# PC 18:4_18:0

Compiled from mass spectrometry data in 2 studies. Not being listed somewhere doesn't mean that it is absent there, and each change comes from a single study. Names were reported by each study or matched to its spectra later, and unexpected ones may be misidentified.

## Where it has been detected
- liver (Mus musculus) [1 study]
- bone marrow-derived macrophages (Mus musculus) [1 study]

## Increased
- hippuric acid pre-treatment vs none, both stimulated with LPS plus IFNγ [bone marrow-derived macrophages from mice]: 12× (n=4)

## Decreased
- LPS plus IFNγ vs untreated [bone marrow-derived macrophages from mice]: 24× (n=4)